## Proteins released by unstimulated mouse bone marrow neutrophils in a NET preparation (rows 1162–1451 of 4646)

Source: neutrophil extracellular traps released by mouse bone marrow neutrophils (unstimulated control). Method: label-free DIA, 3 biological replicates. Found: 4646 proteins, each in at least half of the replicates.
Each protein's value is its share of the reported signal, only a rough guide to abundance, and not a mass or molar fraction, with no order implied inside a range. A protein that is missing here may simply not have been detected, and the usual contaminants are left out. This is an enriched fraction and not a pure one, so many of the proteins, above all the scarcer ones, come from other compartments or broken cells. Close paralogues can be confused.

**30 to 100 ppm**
Aars1 (Alanine--tRNA ligase, cytoplasmic) | known location: cytoplasm and nucleus
Abcf1 (ATP-binding cassette sub-family F member 1) | known location: cytoplasm and nucleus
Acadl (Long-chain specific acyl-CoA dehydrogenase, mitochondrial) | known location: mitochondrion
Aco2 (Aconitate hydratase, mitochondrial) | known location: mitochondrion
Actr10 (Actin-related protein 10) | known location: cytoplasm and cytoskeleton
Adgre5 (Adhesion G protein-coupled receptor E5) | known location: cell membrane and secreted
Adissp (Adipose-secreted signaling protein) | known location: secreted
Adpgk (ADP-dependent glucokinase) | known location: secreted
Afg2b (ATPase family gene 2 protein homolog B) | known location: cytoplasm and cytoskeleton
Aga (N(4)-(beta-N-acetylglucosaminyl)-L-asparaginase) | known location: lysosome
Ahcyl2/Ahcyl1 (Putative adenosylhomocysteinase 3) | known location: cytoplasm and microsome
Ahsp (Alpha-hemoglobin-stabilizing protein) | known location: cytoplasm
Aimp2 (Aminoacyl tRNA synthase complex-interacting multifunctional protein 2) | known location: cytoplasm and cytosol
Ankfy1 (Rabankyrin-5) | known location: cytoplasm and endosome membrane
Ankrd13a (Ankyrin repeat domain-containing protein 13A) | known location: cell membrane and late endosome
Anxa4 (Annexin A4) | known location: zymogen granule membrane
Ap1m1 (AP-1 complex subunit mu-1) | known location: Golgi and cytoplasmic vesicle
Ap2a1 (AP-2 complex subunit alpha-1) | known location: cell membrane and membrane
Ap3b1 (AP-3 complex subunit beta-1) | known location: cytoplasmic vesicle and clathrin-coated vesicle membrane
Apoa1 (Apolipoprotein A-I) | known location: secreted
Appl1 (DCC-interacting protein 13-alpha) | known location: early endosome membrane and nucleus
Arf6 (ADP-ribosylation factor 6) | known location: cytoplasm and cytosol
Arglu1 (Arginine and glutamate-rich protein 1) | known location: nucleus and chromosome
Arhgap15 (Rho GTPase-activating protein 15) | known location: cytoplasm and membrane
Arhgef2 (Rho guanine nucleotide exchange factor 2) | known location: cytoplasm and cytoskeleton
Arid3a (AT-rich interactive domain-containing protein 3A) | known location: nucleus and cytoplasm
Arih1 (E3 ubiquitin-protein ligase ARIH1) | known location: cytoplasm and nucleus
Arpc1a (Actin-related protein 2/3 complex subunit 1A) | known location: cytoplasm and cytoskeleton
As3mt (Arsenite methyltransferase) | known location: cytoplasm and cytosol
Atp6v1f (V-type proton ATPase subunit F) | known location: cytoplasmic vesicle and secretory vesicle
Atp6v1h (V-type proton ATPase subunit H) | known location: cytoplasmic vesicle and clathrin-coated vesicle membrane
Babam1 (BRISC and BRCA1-A complex member 1) | known location: cytoplasm and nucleus
Bclaf1 (Bcl-2-associated transcription factor 1) | known location: cytoplasm and nucleus
Bles03 (UPF0696 protein C11orf68 homolog)
Cab39l (Calcium-binding protein 39-like)
Cacybp (Calcyclin-binding protein) | known location: nucleus and cytoplasm
Canx (Calnexin) | known location: endoplasmic reticulum and mitochondrion
Casp7 (Caspase-7) | known location: cytoplasm and cytosol
Casp8 (Caspase-8) | known location: cytoplasm and nucleus
Cbr1 (Carbonyl reductase [NADPH] 1) | known location: cytoplasm
Ccar2 (Cell cycle and apoptosis regulator protein 2) | known location: nucleus and cytoplasm
Cd68 (Macrosialin) | known location: endosome membrane and lysosome
Cdc5l (Cell division cycle 5-like protein) | known location: nucleus and cytoplasm
Celf2 (CUGBP Elav-like family member 2) | known location: nucleus and cytoplasm
Chmp2a (Charged multivesicular body protein 2a) | known location: late endosome membrane and cytoplasm
Chmp3 (Charged multivesicular body protein 3) | known location: cytoplasm and cytosol
Clip1 (CAP-Gly domain-containing linker protein 1) | known location: cytoplasm and cytoskeleton
Cnbp (CCHC-type zinc finger nucleic acid binding protein) | known location: nucleus and cytoplasm
Cops2 (COP9 signalosome complex subunit 2) | known location: cytoplasm and nucleus
Cops3 (COP9 signalosome complex subunit 3) | known location: cytoplasm and nucleus
Cops8 (COP9 signalosome complex subunit 8) | known location: cytoplasm and nucleus
Cox6b1 (Cytochrome c oxidase subunit 6B1) | known location: mitochondrion
Crispld2 (Cysteine-rich secretory protein LCCL domain-containing 2) | known location: secreted
Cryzl1 (Quinone oxidoreductase-like protein 1) | known location: early endosome
Ctbp1 (C-terminal-binding protein 1) | known location: cytoplasm and nucleus
Ctbs (Di-N-acetylchitobiase) | known location: lysosome
Ctps2 (CTP synthase 2)
Cyth2/Cyth1 (Cytohesin-2) | known location: cell membrane and cytoplasm
Dap (Death-associated protein 1)
Dctn1 (Dynactin subunit 1) | known location: cytoplasm and cytoskeleton
Ddx17 (Probable ATP-dependent RNA helicase DDX17) | known location: nucleus and nucleolus
Ddx21 (Nucleolar RNA helicase 2) | known location: nucleus and nucleolus
Ddx3x (ATP-dependent RNA helicase DDX3X) | known location: cell membrane and nucleus
Ddx46 (Probable ATP-dependent RNA helicase DDX46) | known location: nucleus and cajal body
Def6 (Differentially expressed in FDCP 6) | known location: cytoplasm and cell membrane
Denr (Density-regulated protein) | known location: cytoplasm
Dnajc13 (DnaJ heat shock protein family (Hsp40) member C13)
Dnajc2 (DnaJ homolog subfamily C member 2) | known location: nucleus and cytoplasm
Dpf2 (Zinc finger protein ubi-d4) | known location: nucleus and cytoplasm
Dsp (Desmoplakin) | known location: cell junction and desmosome
Dut (Deoxyuridine 5'-triphosphate nucleotidohydrolase) | known location: nucleus
Ecpas (Proteasome adapter and scaffold protein ECM29) | known location: endoplasmic reticulum and endosome
Eif2b5 (Translation initiation factor eIF2B subunit epsilon) | known location: cytoplasm and cytosol
Eif2s2 (Eukaryotic translation initiation factor 2 subunit 2) | known location: cytoplasm and cytosol
Elmo2/Elmo1 (Engulfment and cell motility protein 2) | known location: cytoplasm and cytosol
Eml4 (Echinoderm microtubule-associated protein-like 4) | known location: cytoplasm and cytoskeleton
Eps15 (Epidermal growth factor receptor substrate 15) | known location: cytoplasm and cell membrane
Erp29 (Endoplasmic reticulum resident protein 29) | known location: endoplasmic reticulum and melanosome
Esyt1 (Extended synaptotagmin-1) | known location: endoplasmic reticulum and cell membrane
Etfb (Electron transfer flavoprotein subunit beta) | known location: mitochondrion
Evi2b (Protein EVI2B) | known location: membrane
Faf1 (FAS-associated factor 1) | known location: nucleus
Fasn (Fatty acid synthase) | known location: cytoplasm and melanosome
Fbp1 (Fructose-1,6-bisphosphatase 1)
Fh (Fumarate hydratase, mitochondrial) | known location: mitochondrion and cytoplasm
Fhl3 (Four and a half LIM domains protein 3) | known location: nucleus and cytoplasm
Fkbp15 (FK506-binding protein 15) | known location: cytoplasm and cell projection
Fkbp3 (Peptidyl-prolyl cis-trans isomerase FKBP3) | known location: nucleus
Flot2 (Flotillin-2) | known location: cell membrane and membrane
Frg1 (Protein FRG1) | known location: nucleus and cajal body
Fryl (FRY like transcription coactivator)
Gatd1 (Glutamine amidotransferase-like class 1 domain-containing protein 1) | known location: secreted and early endosome
Gltp (Glycolipid transfer protein) | known location: cytoplasm
Glul (Glutamine synthetase) | known location: cytoplasm and cytosol
Gmds (GDP-mannose 4,6 dehydratase)
Gnai3 (Guanine nucleotide-binding protein G(i) subunit alpha-3) | known location: cytoplasm and cell membrane
Gns (N-acetylglucosamine-6-sulfatase) | known location: lysosome
Gphn (Gephyrin) | known location: postsynaptic cell membrane and cell membrane
Gps1 (COP9 signalosome complex subunit 1) | known location: cytoplasm and nucleus
Gsk3b (Glycogen synthase kinase-3 beta) | known location: cytoplasm and nucleus
Gspt2/Gspt1 (Eukaryotic peptide chain release factor GTP-binding subunit ERF3B) | known location: cytoplasm
Gstp1 (Glutathione S-transferase P 1) | known location: cytoplasm and mitochondrion
Hagh (Hydroxyacylglutathione hydrolase, mitochondrial) | known location: mitochondrion and cytoplasm
Hdhd2 (Haloacid dehalogenase-like hydrolase domain-containing protein 2)
Hdlbp (Vigilin) | known location: cytoplasm and nucleus
Herc4 (Probable E3 ubiquitin-protein ligase HERC4) | known location: cytoplasm and cytosol
Hgs (Hepatocyte growth factor-regulated tyrosine kinase substrate) | known location: cytoplasm and early endosome membrane
Hip1r (Huntingtin-interacting protein 1-related protein) | known location: cytoplasm and perinuclear region
Hmgn5 (High mobility group nucleosome-binding domain-containing protein 5) | known location: nucleus
Hmox1 (Heme oxygenase 1) | known location: endoplasmic reticulum
Hnrnpll (Heterogeneous nuclear ribonucleoprotein L-like)
Hook3 (Protein Hook homolog 3) | known location: cytoplasm and cytoskeleton
Hspe1 (10 kDa heat shock protein, mitochondrial) | known location: mitochondrion
Hyou1 (Hypoxia up-regulated protein 1) | known location: endoplasmic reticulum
Iah1 (Isoamyl acetate-hydrolyzing esterase 1 homolog)
Ikbkg (NF-kappa-B essential modulator) | known location: cytoplasm and nucleus
Ilf2 (Interleukin enhancer-binding factor 2) | known location: nucleus and nucleolus
Ilf3 (Interleukin enhancer-binding factor 3) | known location: nucleus and nucleolus
Inpp1 (Inositol polyphosphate 1-phosphatase)
Inpp4a (Inositol polyphosphate-4-phosphatase type I A) | known location: early endosome membrane and recycling endosome membrane
Inpp5b (Type II inositol 1,4,5-trisphosphate 5-phosphatase) | known location: cytoplasm and cytosol
Ist1 (IST1 homolog) | known location: cytoplasmic vesicle and cytoplasm
Itgal (Integrin alpha-L) | known location: cell membrane
Itpa (Inosine triphosphate pyrophosphatase) | known location: cytoplasm
Itsn2 (Intersectin-2) | known location: cytoplasm
Jpt1 (Jupiter microtubule associated homolog 1) | known location: nucleus and cytoplasm
Jpt2 (Jupiter microtubule associated homolog 2) | known location: cytoplasm and nucleus
Kiaa0513 (Uncharacterized protein KIAA0513)
Lamp1 (Lysosome-associated membrane glycoprotein 1) | known location: lysosome and endosome membrane
Lap3 (Cytosol aminopeptidase) | known location: cytoplasm
Lars1 (Leucine--tRNA ligase, cytoplasmic) | known location: cytoplasm
Lcmt1 (Leucine carboxyl methyltransferase 1)
Lipa (Lysosomal acid lipase/cholesteryl ester hydrolase) | known location: lysosome
Lmna (Prelamin-A/C) | known location: nucleus and nucleoplasm
Map1s (Microtubule-associated protein 1S) | known location: nucleus and cytoplasm
Mapk13 (Mitogen-activated protein kinase 13)
Mat2b (Methionine adenosyltransferase 2 subunit beta)
Mettl9 (Protein-L-histidine N-pros-methyltransferase) | known location: endoplasmic reticulum and mitochondrion
Mki67 (Proliferation marker protein Ki-67) | known location: chromosome and nucleus
Morc3 (MORC family CW-type zinc finger protein 3) | known location: nucleus and nucleoplasm
Mri1 (Methylthioribose-1-phosphate isomerase) | known location: cytoplasm and nucleus
Mta2 (Metastasis-associated protein MTA2) | known location: nucleus
Mtmr3 (Phosphatidylinositol-3,5-bisphosphate 3-phosphatase MTMR3) | known location: cytoplasm and cytosol
Mtrex (Exosome RNA helicase MTR4) | known location: nucleus and nucleoplasm
Mvk (Mevalonate kinase) | known location: cytoplasm and peroxisome
Mvp (Major vault protein) | known location: cytoplasm and nucleus
Myo1g (Unconventional myosin-Ig) | known location: cell membrane and cell projection
Naa15 (N-alpha-acetyltransferase 15, NatA auxiliary subunit) | known location: cytoplasm and nucleus
Napsa (Napsin-A) | known location: secreted
Nbeal2 (Neurobeachin-like protein 2) | known location: endoplasmic reticulum
Ncbp1 (Nuclear cap-binding protein subunit 1) | known location: nucleus and cytoplasm
Nck1 (SH2/SH3 adapter protein Nck1) | known location: cytoplasm and endoplasmic reticulum
Necap2 (Adaptin ear-binding coat-associated protein 2) | known location: cytoplasmic vesicle and clathrin-coated vesicle membrane
Nif3l1 (NIF3-like protein 1) | known location: cytoplasm and nucleus
Nit1 (Deaminated glutathione amidase) | known location: mitochondrion and cytoplasm
Nit2 (Omega-amidase NIT2) | known location: cytoplasm
Nop56 (Nucleolar protein 56) | known location: nucleus and nucleolus
Npl (N-acetylneuraminate lyase) | known location: cytoplasm
Nt5c3a (Cytosolic 5'-nucleotidase 3A) | known location: cytoplasm
Nt5dc1 (5'-nucleotidase domain-containing protein 1)
Nub1 (NEDD8 ultimate buster 1) | known location: nucleus
Nudt4 (Diphosphoinositol polyphosphate phosphohydrolase 2) | known location: cytoplasm
Nudt5 (ADP-sugar pyrophosphatase) | known location: nucleus
Numb (Protein numb homolog) | known location: cell membrane and endosome membrane
Nutf2 (Nuclear transport factor 2) | known location: cytoplasm and cytosol
Ogfr (Opioid growth factor receptor) | known location: cytoplasm and nucleus
Ogt (UDP-N-acetylglucosamine--peptide N-acetylglucosaminyltransferase 110 kDa subunit) | known location: cytoplasm and nucleus
Osbp (Oxysterol-binding protein 1) | known location: cytoplasm and cytosol
Pacs1 (Phosphofurin acidic cluster sorting protein 1) | known location: Golgi
Paox (Peroxisomal N(1)-acetyl-spermine/spermidine oxidase) | known location: peroxisome and cytoplasm
Pdcd5 (Programmed cell death protein 5)
Pdlim5 (PDZ and LIM domain protein 5) | known location: postsynaptic density and presynapse
Pdlim7 (PDZ and LIM domain protein 7) | known location: cytoplasm and cytoskeleton
Pdxk (Pyridoxal kinase) | known location: cytoplasm and cytosol
Pepd (Xaa-Pro dipeptidase)
Pfkfb3 (6-phosphofructo-2-kinase/fructose-2,6-biphosphatase 3)
Pfkp (ATP-dependent 6-phosphofructokinase, platelet type) | known location: cytoplasm
Phf5a (PHD finger-like domain-containing protein 5A) | known location: nucleus
Pik3cd (Phosphatidylinositol 4,5-bisphosphate 3-kinase catalytic subunit delta isoform) | known location: cytoplasm
Pin1 (Peptidyl-prolyl cis-trans isomerase NIMA-interacting 1) | known location: nucleus and cytoplasm
Pla2g15 (Lysosomal phospholipase A and acyltransferase) | known location: secreted and lysosome
Plekhf2 (Pleckstrin homology domain-containing family F member 2) | known location: early endosome membrane and endoplasmic reticulum
Pnpo (Pyridoxine-5'-phosphate oxidase)
Ppm1a (Protein phosphatase 1A) | known location: nucleus and cytoplasm
Ppm1g (Protein phosphatase 1G) | known location: nucleus and membrane
Ppp1r2 (Protein phosphatase inhibitor 2)
Ppp1r3d (Protein phosphatase 1 regulatory subunit)
Ppp2r5a (Serine/threonine-protein phosphatase 2A 56 kDa regulatory subunit alpha isoform) | known location: cytoplasm and nucleus
Ppp2r5d (Serine/threonine-protein phosphatase 2A 56 kDa regulatory subunit)
Ppp3cb (Serine/threonine-protein phosphatase 2B catalytic subunit beta isoform) | known location: cytoplasm
Ppp3r1 (Calcineurin subunit B type 1) | known location: cytoplasm and cytosol
Ppp5c (Serine/threonine-protein phosphatase 5) | known location: nucleus and cytoplasm
Pqbp1 (Polyglutamine-binding protein 1) | known location: nucleus and cytoplasmic granule
Prex1 (Phosphatidylinositol 3,4,5-trisphosphate-dependent Rac exchanger 1 protein) | known location: cytoplasm and cytosol
Prg2 (Bone marrow proteoglycan) | known location: secreted
Prkcb (Protein kinase C beta type) | known location: cytoplasm and nucleus
Prkd2 (Serine/threonine-protein kinase D2) | known location: cytoplasm and cell membrane
Prmt1 (Protein arginine N-methyltransferase 1) | known location: nucleus and nucleoplasm
Prmt5 (Protein arginine N-methyltransferase 5) | known location: cytoplasm and nucleus
Prps2 (Ribose-phosphate pyrophosphokinase 2)
Prune1 (Exopolyphosphatase PRUNE1) | known location: cytoplasm and nucleus
Psmd4 (26S proteasome non-ATPase regulatory subunit 4)
Psmd8 (26S proteasome non-ATPase regulatory subunit 8)
Ptpn12 (Tyrosine-protein phosphatase non-receptor type 12) | known location: cytoplasm and cell junction
Pxn (Paxillin) | known location: cytoplasm and cytoskeleton
Pym1 (Partner of Y14 and mago) | known location: cytoplasm and nucleus
Rab11fip1 (Rab11 family-interacting protein 1) | known location: recycling endosome and cytoplasmic vesicle
Rab32 (Ras-related protein Rab-32) | known location: mitochondrion and cytoplasmic vesicle
Rab5a (Ras-related protein Rab-5A) | known location: cell membrane and early endosome membrane
Rabif (Guanine nucleotide exchange factor MSS4)
Raly (RNA-binding protein Raly) | known location: nucleus
Ranbp3 (Ran-binding protein 3) | known location: cytoplasm and nucleus
Rap1b (Ras-related protein Rap-1b) | known location: cell membrane and cytoplasm
Rassf2 (Ras association domain-containing protein 2) | known location: nucleus and cytoplasm
Rflnb (Refilin-B) | known location: cytoplasm and cytoskeleton
Rida (2-iminobutanoate/2-iminopropanoate deaminase) | known location: cytoplasm and nucleus
Rock1 (Rho-associated protein kinase 1) | known location: cytoplasm and cytoskeleton
Rpa2 (Replication protein A 32 kDa subunit) | known location: nucleus and pml body
Rpl9 (Large ribosomal subunit protein uL6) | known location: cytoplasm
Rps15 (Small ribosomal subunit protein uS19) | known location: cytoplasm
Rps27 (Small ribosomal subunit protein eS27) | known location: cytoplasm and nucleus
Rps29 (Small ribosomal subunit protein uS14) | known location: cytoplasm and cytosol
Rrbp1 (Ribosome-binding protein 1) | known location: endoplasmic reticulum
Rtcb (RNA-splicing ligase RtcB homolog) | known location: nucleus and cytoplasm
Rtn3 (Reticulon-3) | known location: endoplasmic reticulum and Golgi
Saal1 (Protein SAAL1) | known location: nucleus
Samd9l (Sterile alpha motif domain-containing protein 9-like) | known location: early endosome and mitochondrion
Sap18 (Histone deacetylase complex subunit SAP18) | known location: nucleus and cytoplasm
Sart3 (Spliceosome associated factor 3, U4/U6 recycling protein) | known location: nucleus and nucleoplasm
Scp2 (Sterol carrier protein 2) | known location: cytoplasm and peroxisome
Sec24c (SEC24 homolog C, COPII coat complex component)
Septin11 (Septin-11) | known location: cytoplasm and cytoskeleton
Sf1 (Splicing factor 1) | known location: nucleus
Sf3a1 (Splicing factor 3A subunit 1) | known location: nucleus
Sf3a3 (Splicing factor 3A subunit 3) | known location: nucleus
Sf3b5 (Splicing factor 3B subunit 5) | known location: nucleus
Sgta (Small glutamine-rich tetratricopeptide repeat-containing protein alpha) | known location: cytoplasm and nucleus
Shc1 (SHC-transforming protein 1) | known location: cytoplasm and cell junction
Siglec1 (Sialoadhesin) | known location: cell membrane and secreted
Slc35e1 (Solute carrier family 35 member E1) | known location: membrane
Smad2 (Mothers against decapentaplegic homolog 2) | known location: cytoplasm and nucleus
Smc2 (Structural maintenance of chromosomes protein 2) | known location: nucleus and cytoplasm
Smu1 (WD40 repeat-containing protein SMU1) | known location: cytoplasm and nucleus
Snap23 (Synaptosomal-associated protein 23) | known location: cell membrane and synapse
Snrpf (Small nuclear ribonucleoprotein F) | known location: cytoplasm and cytosol
Snx6 (Sorting nexin-6) | known location: early endosome membrane and cytoplasmic vesicle
Sord (Sorbitol dehydrogenase) | known location: mitochondrion and cell projection
Sqor (Sulfide:quinone oxidoreductase, mitochondrial) | known location: mitochondrion
Srp72 (Signal recognition particle subunit SRP72)
Srsf11 (Serine and arginine-rich splicing factor 11)
Srsf5 (Serine/arginine-rich splicing factor 5) | known location: nucleus
Srsf9 (Serine/arginine-rich splicing factor 9) | known location: nucleus
Stag2 (Cohesin subunit SA-2) | known location: nucleus and chromosome
Stk17b (Serine/threonine-protein kinase 17B) | known location: nucleus and cell membrane
Stk38 (Serine/threonine-protein kinase 38) | known location: nucleus and cytoplasm
Strap (Serine-threonine kinase receptor-associated protein) | known location: cytoplasm and nucleus
Stxbp5 (Syntaxin-binding protein 5) | known location: cytoplasm and cell membrane
Synj1 (Synaptojanin-1) | known location: cytoplasm and perinuclear region
Taok3 (Serine/threonine-protein kinase TAO3) | known location: cytoplasm and cell membrane
Tf (Serotransferrin) | known location: secreted
Tfg (TFG protein)
Tgm2 (Protein-glutamine gamma-glutamyltransferase 2) | known location: cytoplasm and cytosol
Thrap3 (Thyroid hormone receptor-associated protein 3) | known location: nucleus and nucleoplasm
Timm8a1 (Mitochondrial import inner membrane translocase subunit Tim8 A) | known location: mitochondrion
Tiprl (TIP41-like protein) | known location: cytoplasm
Tmed9 (Transmembrane emp24 domain-containing protein 9) | known location: endoplasmic reticulum and Golgi
Tomm34 (Mitochondrial import receptor subunit TOM34) | known location: cytoplasm and mitochondrion
Top1 (DNA topoisomerase 1) | known location: nucleus and nucleolus
Trip13 (Pachytene checkpoint protein 2 homolog)
Trir (Telomerase RNA component interacting RNase)
Trmt112 (Multifunctional methyltransferase subunit TRM112-like protein) | known location: nucleus and nucleoplasm
Tut4 (Terminal uridylyltransferase 4) | known location: nucleus and cytoplasm
Twf1 (Twinfilin-1) | known location: cytoplasm and cytoskeleton
Ube2a (Ubiquitin-conjugating enzyme E2 A) | known location: late endosome and lysosome
Ube2d3 (Ubiquitin-conjugating enzyme E2 D3) | known location: cell membrane and endosome membrane
Ubr4 (E3 ubiquitin-protein ligase UBR4) | known location: cytoplasm and cytoskeleton
Ubxn7 (UBX domain-containing protein 7) | known location: nucleus
Ufd1 (Ubiquitin recognition factor in ER-associated degradation protein 1) | known location: nucleus and cytoplasm
Ugdh (UDP-glucose 6-dehydrogenase)
Umps (Uridine 5'-monophosphate synthase)
Upf1 (Regulator of nonsense transcripts 1) | known location: cytoplasm and p-body
Upp1 (Uridine phosphorylase 1)
Urod (Uroporphyrinogen decarboxylase) | known location: cytoplasm and cytosol
Uso1 (General vesicular transport factor p115) | known location: cytoplasm and cytosol
Usp4 (Ubiquitin carboxyl-terminal hydrolase 4) | known location: cytoplasm and nucleus
Usp7 (Ubiquitin carboxyl-terminal hydrolase 7) | known location: nucleus and cytoplasm
Vps16 (Vacuolar protein sorting-associated protein 16 homolog) | known location: late endosome membrane and lysosome
Vps36 (Vacuolar protein-sorting-associated protein 36) | known location: cytoplasm and endosome
Vsir (V-type immunoglobulin domain-containing suppressor of T-cell activation) | known location: cell membrane
Wdr82 (WD repeat-containing protein 82) | known location: nucleus and chromosome